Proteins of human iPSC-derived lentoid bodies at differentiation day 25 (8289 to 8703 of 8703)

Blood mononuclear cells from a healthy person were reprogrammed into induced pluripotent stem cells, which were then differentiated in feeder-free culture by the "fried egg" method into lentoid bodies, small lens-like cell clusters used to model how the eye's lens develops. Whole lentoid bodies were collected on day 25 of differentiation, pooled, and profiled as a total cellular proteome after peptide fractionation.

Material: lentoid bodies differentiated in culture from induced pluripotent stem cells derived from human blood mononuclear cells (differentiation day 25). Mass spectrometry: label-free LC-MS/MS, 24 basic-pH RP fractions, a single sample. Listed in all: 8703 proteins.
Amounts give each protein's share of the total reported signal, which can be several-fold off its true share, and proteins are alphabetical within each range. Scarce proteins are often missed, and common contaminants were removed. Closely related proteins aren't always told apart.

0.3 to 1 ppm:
ABITRAM (Protein Abitram)
ABTB2 (Ankyrin repeat and BTB/POZ domain-containing protein 2)
ACAP3 (Arf-GAP with coiled-coil, ANK repeat and PH domain-containing protein 3)
ACTR6 (Actin-related protein 6)
ADAMTSL3 (ADAMTS-like protein 3)
ADCY9 (Adenylate cyclase type 9)
ADNP2 (Activity-dependent neuroprotector homeobox protein 2)
AEBP2 (Zinc finger protein AEBP2)
AGFG2 (Arf-GAP domain and FG repeat-containing protein 2)
AK5 (Adenylate kinase isoenzyme 5)
AKR1D1 (Aldo-keto reductase family 1 member D1)
ANKH (Mineralization regulator ANKH)
ANKRD39 (Ankyrin repeat domain-containing protein 39)
APH1A (Gamma-secretase subunit APH-1A)
ARHGAP22 (Rho GTPase-activating protein 22)
ARHGEF10L (Rho guanine nucleotide exchange factor 10-like protein)
ARSG (Arylsulfatase G)
ARV1 (Protein ARV1)
ASXL2 (Putative Polycomb group protein ASXL2)
ATAD5 (ATPase family AAA domain-containing protein 5)
ATF6 (Cyclic AMP-dependent transcription factor ATF-6 alpha)
ATP5IF1 (ATPase inhibitor, mitochondrial)
ATRIP (ATR-interacting protein)
B4GALNT4 (N-acetyl-beta-glucosaminyl-glycoprotein 4-beta-N-acetylgalactosaminyltransferase 1)
B4GALT2 (Beta-1,4-galactosyltransferase 2)
BAHD1 (Bromo adjacent homology domain-containing 1 protein)
BBS4 (BBSome complex member BBS4)
BBS5 (BBSome complex member BBS5)
BDP1 (Transcription factor TFIIIB component B'' homolog)
BICRAL (BRD4-interacting chromatin-remodeling complex-associated protein-like)
BLZF1 (Golgin-45)
BMP2 (Bone morphogenetic protein 2)
BRMS1 (Breast cancer metastasis-suppressor 1)
BTBD10 (BTB/POZ domain-containing protein 10)
C18orf21 (UPF0711 protein C18orf21)
C1orf43 (Protein C1orf43)
C2CD2 (C2 domain-containing protein 2)
C6orf132 (Uncharacterized protein C6orf132)
C8orf58 (Uncharacterized protein C8orf58)
CBX6 (Chromobox protein homolog 6)
CCNA2 (Cyclin-A2)
CDC25C (M-phase inducer phosphatase 3)
CDK14 (Cyclin-dependent kinase 14)
CELSR2 (Cadherin EGF LAG seven-pass G-type receptor 2)
CEP152 (Centrosomal protein of 152 kDa)
CEP85L (Centrosomal protein of 85 kDa-like)
CHODL (Chondrolectin)
CNST (Consortin)
COBL (Protein cordon-bleu)
CORO2B (Coronin-2B)
CSF1 (Macrophage colony-stimulating factor 1)
CYBRD1 (Plasma membrane ascorbate-dependent reductase CYBRD1)
DMTF1 (Cyclin-D-binding Myb-like transcription factor 1)
DNAJA4 (DnaJ homolog subfamily A member 4)
DNAL1 (Dynein axonemal light chain 1)
DTWD2 (tRNA-uridine aminocarboxypropyltransferase 2)
DYRK2 (Dual specificity tyrosine-phosphorylation-regulated kinase 2)
DZIP3 (E3 ubiquitin-protein ligase DZIP3)
ECSCR (Endothelial cell-specific chemotaxis regulator)
EIF5A2 (Eukaryotic translation initiation factor 5A-2)
ELFN1 (Protein ELFN1)
EOMES/TBR1 (Eomesodermin homolog)
ERN1 (Serine/threonine-protein kinase/endoribonuclease IRE1)
ERVS71-1 (Endogenous retrovirus group S71 member 1 Env polyprotein)
ESRRA/ESRRB (Steroid hormone receptor ERR1)
ETV4 (ETS translocation variant 4)
EXOC3L1 (Exocyst complex component 3-like protein)
FAM13A (Protein FAM13A)
FAM210A (Protein FAM210A)
FAM219A (Protein FAM219A)
FAM221A (Protein FAM221A)
FANCB (Fanconi anemia group B protein)
FANCG (Fanconi anemia group G protein)
FBXL2 (F-box/LRR-repeat protein 2)
FBXL3 (F-box/LRR-repeat protein 3)
FBXO45 (F-box/SPRY domain-containing protein 1)
FBXO9 (F-box only protein 9)
FBXW4 (F-box/WD repeat-containing protein 4)
FGFR2 (Fibroblast growth factor receptor 2)
FIGNL2 (Fidgetin-like protein 2)
FKTN (Ribitol-5-phosphate transferase FKTN)
FLVCR1 (Choline/ethanolamine transporter FLVCR1)
FNIP1 (Folliculin-interacting protein 1)
FRMD4B (FERM domain-containing protein 4B)
FSAF1 (40S small subunit processome assembly factor 1)
FUT4 (Alpha-(1,3)-fucosyltransferase 4)
FZD5 (Frizzled-5)
GABRB3 (Gamma-aminobutyric acid receptor subunit beta-3)
GAL3ST4 (Galactose-3-O-sulfotransferase 4)
GDF11 (Growth/differentiation factor 11)
GJC1 (Gap junction gamma-1 protein)
GLB1L (Beta-galactosidase-1-like protein)
GMCL1 (Germ cell-less protein-like 1)
GPBP1 (Vasculin)
GREB1 (Protein GREB1)
GRPEL2 (GrpE protein homolog 2, mitochondrial)
HEMK1 (MTRF1L release factor glutamine methyltransferase)
HHIPL1 (HHIP-like protein 1)
HMGXB3 (HMG domain-containing protein 3)
HMMR (Hyaluronan mediated motility receptor)
HOXB4 (Homeobox protein Hox-B4)
HPS4 (BLOC-3 complex member HPS4)
HSPA1L (Heat shock 70 kDa protein 1-like)
IP6K2 (Inositol hexakisphosphate kinase 2)
IRS2 (Insulin receptor substrate 2)
JAK2 (Tyrosine-protein kinase JAK2)
JPH1 (Junctophilin-1)
KATNA1 (Katanin p60 ATPase-containing subunit A1)
KCTD18 (BTB/POZ domain-containing protein KCTD18)
KDM5D (Lysine-specific demethylase 5D)
KICS2 (KICSTOR subunit 2)
KIF3C (Kinesin-like protein KIF3C)
KIZ (Centrosomal protein kizuna)
KLC3 (Kinesin light chain 3)
KLHL24 (Kelch-like protein 24)
KLHL25 (Kelch-like protein 25)
LARP1B (La-related protein 1B)
LCP2 (Lymphocyte cytosolic protein 2)
LIAS (Lipoyl synthase, mitochondrial)
LIN7B (Protein lin-7 homolog B)
LRP3 (Low-density lipoprotein receptor-related protein 3)
LRRC28 (Leucine-rich repeat-containing protein 28)
LRRC8B (Volume-regulated anion channel subunit LRRC8B)
LRRN4 (Leucine-rich repeat neuronal protein 4)
LYST (Lysosomal-trafficking regulator)
MAGI2 (Membrane-associated guanylate kinase, WW and PDZ domain-containing protein 2)
MAN1C1 (Mannosyl-oligosaccharide 1,2-alpha-mannosidase IC)
MAOB (Amine oxidase [flavin-containing] B)
MARCHF7 (E3 ubiquitin-protein ligase MARCHF7)
MASTL (Serine/threonine-protein kinase greatwall)
MBD4 (Methyl-CpG-binding domain protein 4)
MBLAC1 (Metallo-beta-lactamase domain-containing protein 1)
MBNL3 (Muscleblind-like protein 3)
METTL25 (Probable methyltransferase-like protein 25)
MFSD4B (Sodium-dependent glucose transporter 1)
MINDY1 (Ubiquitin carboxyl-terminal hydrolase MINDY-1)
MINDY2 (Ubiquitin carboxyl-terminal hydrolase MINDY-2)
MIPOL1 (Mirror-image polydactyly gene 1 protein)
MIS18BP1 (Mis18-binding protein 1)
MITF (Microphthalmia-associated transcription factor)
MLH3 (DNA mismatch repair protein Mlh3)
MMACHC (Cyanocobalamin reductase / alkylcobalamin dealkylase)
MNT (Max-binding protein MNT)
MPPE1 (Metallophosphoesterase 1)
MRFAP1L2 (MORF4 family associated protein 1 like 2)
MTMR4 (Phosphatidylinositol-3,5-bisphosphate 3-phosphatase MTMR4)
MTURN (Maturin)
N4BP2L2 (NEDD4-binding protein 2-like 2)
NAT9 (Alpha/beta-tubulin-N-acetyltransferase 9)
NATD1 (Protein NATD1)
NEFL (Neurofilament light polypeptide)
NFATC2IP (NFATC2-interacting protein)
NFIL3 (Nuclear factor interleukin-3-regulated protein)
NINL (Ninein-like protein)
NLGN4X (Neuroligin-4, X-linked)
NR2C2AP (Nuclear receptor 2C2-associated protein)
NUDT18 (8-oxo-dGDP phosphatase NUDT18)
OLFM2 (Noelin-2)
PARP16 (Protein mono-ADP-ribosyltransferase PARP16)
PCBP4 (Poly(rC)-binding protein 4)
PCDH9 (Protocadherin-9)
PCDHB8/PCDHB13/PCDHB7/… (Protocadherin beta-8)
PCDHGB4/PCDHGB5/PCDHGB1/… (Protocadherin gamma-B4)
PDP2 ([Pyruvate dehydrogenase [acetyl-transferring]]-phosphatase 2, mitochondrial)
PHC3 (Polyhomeotic-like protein 3)
PIGH (Phosphatidylinositol N-acetylglucosaminyltransferase subunit H)
PIMREG (Protein PIMREG)
PITPNC1 (Cytoplasmic phosphatidylinositol transfer protein 1)
PLA2G12B (Group XIIB secretory phospholipase A2-like protein)
PLA2G6 (85/88 kDa calcium-independent phospholipase A2)
PLAG1 (Zinc finger protein PLAG1)
PLEKHG5 (Pleckstrin homology domain-containing family G member 5)
POLL (DNA polymerase lambda)
POMGNT2 (Protein O-linked-mannose beta-1,4-N-acetylglucosaminyltransferase 2)
POTEI (POTE ankyrin domain family member I)
PPM1L (Protein phosphatase 1L)
PPP1R14C (Protein phosphatase 1 regulatory subunit 14C)
PPP1R3E (Protein phosphatase 1 regulatory subunit 3E)
PREX2 (Phosphatidylinositol 3,4,5-trisphosphate-dependent Rac exchanger 2 protein)
PRKCH (Protein kinase C eta type)
PRR15 (Proline-rich protein 15)
PRSS12 (Neurotrypsin)
RAB20 (Ras-related protein Rab-20)
RAB3IP (Rab-3A-interacting protein)
RASA4/RASA4B (Ras GTPase-activating protein 4)
RASGRF2 (Ras-specific guanine nucleotide-releasing factor 2)
RASSF7 (Ras association domain-containing protein 7)
RBFA (Putative ribosome-binding factor A, mitochondrial)
RBM18 (Probable RNA-binding protein 18)
RC3H2 (Roquin-2)
RELN (Reelin)
RESF1 (Retroelement silencing factor 1)
RGS3 (Regulator of G-protein signaling 3)
RNF149 (E3 ubiquitin-protein ligase RNF149)
RTL8A (Retrotransposon Gag-like protein 8A)
RUBCN (Run domain Beclin-1-interacting and cysteine-rich domain-containing protein)
RUNX2/RUNX3 (Runt-related transcription factor 2)
S100A14 (Protein S100-A14)
SBNO2 (Protein strawberry notch homolog 2)
SCAND1 (SCAN domain-containing protein 1)
SCARA3 (Scavenger receptor class A member 3)
SECISBP2L (Selenocysteine insertion sequence-binding protein 2-like)
SEMA3F (Semaphorin-3F)
SENP5 (Sentrin-specific protease 5)
SFMBT2 (Scm-like with four MBT domains protein 2)
SGK3 (Serine/threonine-protein kinase Sgk3)
SHANK2 (SH3 and multiple ankyrin repeat domains protein 2)
SIX4 (Homeobox protein SIX4)
SLC10A7 (Sodium/bile acid cotransporter 7)
SLC35E2B/SLC35E2A (Solute carrier family 35 member E2B)
SLITRK5 (SLIT and NTRK-like protein 5)
SMOC1 (SPARC-related modular calcium-binding protein 1)
SMPDL3B (Acid sphingomyelinase-like phosphodiesterase 3b)
SNAP25 (Synaptosomal-associated protein 25)
SNAPC1 (snRNA-activating protein complex subunit 1)
SNAPC4 (snRNA-activating protein complex subunit 4)
SNTA1 (Alpha-1-syntrophin)
SOX12 (Transcription factor SOX-12)
SOX17 (Transcription factor SOX-17)
SOX18 (Transcription factor SOX-18)
SP3 (Transcription factor Sp3)
SPATA2 (Spermatogenesis-associated protein 2)
SPIN2B/SPIN2A (Spindlin-2B)
SPP1 (Osteopontin)
SPRED2 (Sprouty-related, EVH1 domain-containing protein 2)
ST6GALNAC4 (Alpha-N-acetyl-neuraminyl-2,3-beta-galactosyl-1,3-N-acetyl-galactosaminide alpha-2,6-sialyltransferase)
STEAP4 (Metalloreductase STEAP4)
STN1 (CST complex subunit STN1)
STXBP5L (Syntaxin-binding protein 5-like)
STYX (Serine/threonine/tyrosine-interacting protein)
SUV39H2 (Histone-lysine N-methyltransferase SUV39H2)
SV2A (Synaptic vesicle glycoprotein 2A)
SYNC (Syncoilin)
TAF12 (Transcription initiation factor TFIID subunit 12)
TAF1A (TATA box-binding protein-associated factor RNA polymerase I subunit A)
TAF1C (TATA box-binding protein-associated factor RNA polymerase I subunit C)
TAPBPL (Tapasin-related protein)
TCL1A (T-cell leukemia/lymphoma protein 1A)
TCTN1 (Tectonic-1)
TEDC1 (Tubulin epsilon and delta complex protein 1)
TEN1 (CST complex subunit TEN1)
TET2 (Methylcytosine dioxygenase TET2)
TET3 (Methylcytosine dioxygenase TET3)
TFE3 (Transcription factor E3)
TIGD5 (Tigger transposable element-derived protein 5)
TLE2 (Transducin-like enhancer protein 2)
TMCO4 (Transmembrane and coiled-coil domain-containing protein 4)
TMCO6 (Transmembrane and coiled-coil domain-containing protein 6)
TMEM102 (Transmembrane protein 102)
TMEM134 (Transmembrane protein 134)
TMEM179B (Transmembrane protein 179B)
TMEM267 (Transmembrane protein 267)
TMEM50B (Transmembrane protein 50B)
TMEM94 (Transmembrane protein 94)
TMTC4 (Protein O-mannosyl-transferase TMTC4)
TNFRSF12A (Tumor necrosis factor receptor superfamily member 12A)
TNFRSF19 (Tumor necrosis factor receptor superfamily member 19)
TNRC6C (Trinucleotide repeat-containing gene 6C protein)
TOB2 (Protein Tob2)
TPK1 (Thiamine pyrophosphokinase 1)
TRIM37 (E3 ubiquitin-protein ligase TRIM37)
TRIM8 (E3 ubiquitin-protein ligase TRIM8)
TRMT44 (Probable tRNA (uracil-O(2)-)-methyltransferase)
TSEN54 (tRNA-splicing endonuclease subunit Sen54)
TUBG2 (Tubulin gamma-2 chain)
TULP4 (Tubby-related protein 4)
TWNK (Twinkle mtDNA helicase)
UGT3A1 (UDP-glucuronosyltransferase 3A1)
USP20 (Ubiquitin carboxyl-terminal hydrolase 20)
VWCE (von Willebrand factor C and EGF domain-containing protein)
WBP1L (WW domain binding protein 1-like)
WNK2 (Serine/threonine-protein kinase WNK2)
ZBED5 (Zinc finger BED domain-containing protein 5)
ZBTB17 (Zinc finger and BTB domain-containing protein 17)
ZBTB3 (Zinc finger and BTB domain-containing protein 3)
ZBTB37 (Zinc finger and BTB domain-containing protein 37)
ZBTB4 (Zinc finger and BTB domain-containing protein 4)
ZBTB46 (Zinc finger and BTB domain-containing protein 46)
ZCCHC4 (rRNA N(6)-adenosine-methyltransferase ZCCHC4)
ZFAT (Zinc finger protein ZFAT)
ZFP37 (Zinc finger protein 37 homolog)
ZNF131 (Zinc finger protein 131)
ZNF136 (Zinc finger protein 136)
ZNF213 (Zinc finger protein 213)
ZNF264 (Zinc finger protein 264)
ZNF277 (Zinc finger protein 277)
ZNF426 (Zinc finger protein 426)
ZNF518A (Zinc finger protein 518A)
ZNF518B (Zinc finger protein 518B)
ZNF552/ZNF587B/ZNF814 (Zinc finger protein 552)
ZNF701 (Zinc finger protein 701)
ZNF746 (Zinc finger protein 746)
ZNF764 (Zinc finger protein 764)
ZNF776 (Zinc finger protein 776)
ZNF845 (Zinc finger protein 845)
ZNF865 (Zinc finger protein 865)
ZWINT (Outer kinetochore KNL1 complex subunit ZWINT)
ZZZ3 (ZZ-type zinc finger-containing protein 3)

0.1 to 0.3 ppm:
AASDH (Beta-alanine-activating enzyme)
ACTG2 (Actin, gamma-enteric smooth muscle)
ADAT2 (tRNA-specific adenosine deaminase 2)
ADCY7 (Adenylate cyclase type 7)
AHI1 (Jouberin)
ALG14 (UDP-N-acetylglucosamine transferase subunit ALG14)
ANGPT4 (Angiopoietin-4)
ANKS6 (Ankyrin repeat and SAM domain-containing protein 6)
ANO8 (Anoctamin-8)
ARMC7 (Armadillo repeat-containing protein 7)
ASH1L (Histone-lysine N-methyltransferase ASH1L)
ASPM (Abnormal spindle-like microcephaly-associated protein)
ATP8B2 (Phospholipid-transporting ATPase ID)
BEND5 (BEN domain-containing protein 5)
BNC2 (Zinc finger protein basonuclin-2)
BTBD1 (BTB/POZ domain-containing protein 1)
BUB1 (Mitotic checkpoint serine/threonine-protein kinase BUB1)
C6orf89 (Bombesin receptor-activated protein C6orf89)
CA12 (Carbonic anhydrase 12)
CASTOR1 (Cytosolic arginine sensor for mTORC1 subunit 1)
CCL21 (C-C motif chemokine 21)
CDK10 (Cyclin-dependent kinase 10)
CFAP97 (Cilia- and flagella-associated protein 97)
CFLAR (CASP8 and FADD-like apoptosis regulator)
CISD3 (CDGSH iron-sulfur domain-containing protein 3, mitochondrial)
CLOCK/NPAS2 (Circadian locomoter output cycles protein kaput)
COL5A3 (Collagen alpha-3(V) chain)
CPAP (Centrosomal P4.1-associated protein)
CRB2 (Protein crumbs homolog 2)
CXCR4 (C-X-C chemokine receptor type 4)
CYSTM1 (Cysteine-rich and transmembrane domain-containing protein 1)
DCAF4 (DDB1- and CUL4-associated factor 4)
DLL4 (Delta-like protein 4)
DNASE1L3 (Deoxyribonuclease gamma)
DTL (Denticleless protein homolog)
DTWD1 (tRNA-uridine aminocarboxypropyltransferase 1)
DYNC2LI1 (Cytoplasmic dynein 2 light intermediate chain 1)
EMP3 (Epithelial membrane protein 3)
FAM117A (Protein FAM117A)
FAM200C (Protein FAM200C)
FAR2 (Fatty acyl-CoA reductase 2)
FBXL7 (F-box/LRR-repeat protein 7)
GRAPL/GRAP (GRB2-related adapter protein-like)
HEATR9 (Protein HEATR9)
HSD11B1L (Hydroxysteroid 11-beta-dehydrogenase 1-like protein)
ICA1L (Islet cell autoantigen 1-like protein)
IFRD1 (Interferon-related developmental regulator 1)
IGSF10 (Immunoglobulin superfamily member 10)
IL3RA (Interleukin-3 receptor subunit alpha)
IRAK1BP1 (Interleukin-1 receptor-associated kinase 1-binding protein 1)
KCNQ5 (Potassium voltage-gated channel subfamily KQT member 5)
KLHL8 (Kelch-like protein 8)
LAMC2 (Laminin subunit gamma-2)
LARGE2 (Xylosyl- and glucuronyltransferase LARGE2)
LMBR1 (Limb region 1 protein homolog)
LRFN5 (Leucine-rich repeat and fibronectin type-III domain-containing protein 5)
MAP3K6 (Mitogen-activated protein kinase kinase kinase 6)
MAST3 (Microtubule-associated serine/threonine-protein kinase 3)
MLLT6 (Protein AF-17)
MOSPD3 (Motile sperm domain-containing protein 3)
MTBP (Mdm2-binding protein)
MTERF3 (Transcription termination factor 3, mitochondrial)
MYORG (Myogenesis-regulating glycosidase)
N4BP3 (NEDD4-binding protein 3)
NAPB (Beta-soluble NSF attachment protein)
NECTIN3 (Nectin-3)
NOTCH4 (Neurogenic locus notch homolog protein 4)
OGG1 (N-glycosylase/DNA lyase)
OLFML1 (Olfactomedin-like protein 1)
PCDH19 (Protocadherin-19)
PCDHA11 (Protocadherin alpha-11)
PCSK9 (Proprotein convertase subtilisin/kexin type 9)
PKMYT1 (Membrane-associated tyrosine- and threonine-specific cdc2-inhibitory kinase)
PPM1E (Protein phosphatase 1E)
PPP1R12B (Protein phosphatase 1 regulatory subunit 12B)
PPP1R16A (Protein phosphatase 1 regulatory subunit 16A)
PRIMPOL (DNA-directed primase/polymerase protein)
PRSS35 (Inactive serine protease 35)
PTPRU (Receptor-type tyrosine-protein phosphatase U)
RAB11FIP3 (Rab11 family-interacting protein 3)
RAB38 (Ras-related protein Rab-38)
RCBTB1 (RCC1 and BTB domain-containing protein 1)
REV1 (DNA repair protein REV1)
SFR1 (Swi5-dependent recombination DNA repair protein 1 homolog)
SKIL (Ski-like protein)
TINAG (Tubulointerstitial nephritis antigen)
UBE2W (Ubiquitin-conjugating enzyme E2 W)
UTY (Histone demethylase UTY)
ZC3H12A/ZC3H12C (Endoribonuclease ZC3H12A)
ZDHHC9 (Palmitoyltransferase ZDHHC9)
ZFP1 (Zinc finger protein 1 homolog)
ZNF160 (Zinc finger protein 160)
ZNF205 (Transcriptional repressor RHIT)
ZNF333 (Zinc finger protein 333)
ZNF623 (Zinc finger protein 623)
ZRSR2P1/ZRSR2 (U2 small nuclear ribonucleoprotein auxiliary factor 35 kDa subunit-related protein 1)

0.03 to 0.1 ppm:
ABHD4 ((Lyso)-N-acylphosphatidylethanolamine lipase)
ADIRF (Adipogenesis regulatory factor)
C22orf39 (Synaptic plasticity regulator PANTS)
CALHM2 (Calcium homeostasis modulator protein 2)
EDEM1 (ER degradation-enhancing alpha-mannosidase-like protein 1)
ERICH1 (Glutamate-rich protein 1)
FBRS (Probable fibrosin-1)
ICE1 (Little elongation complex subunit 1)
INSR (Insulin receptor)
KLHDC2 (Kelch domain-containing protein 2)
NAPEPLD (N-acyl-phosphatidylethanolamine-hydrolyzing phospholipase D)
RAD51D (DNA repair protein RAD51 homolog 4)
SAMTOR (S-adenosylmethionine sensor upstream of mTORC1)
SH3BP5 (SH3 domain-binding protein 5)
SMOX (Spermine oxidase)
SPOCK1 (Testican-1)
STAB2 (Stabilin-2)
ZNF121 (Zinc finger protein 121)
ZNF354A/ZNF354B (Zinc finger protein 354A)

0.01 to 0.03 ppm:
POLK (DNA polymerase kappa)
STYXL2 (Serine/threonine/tyrosine-interacting-like protein 2)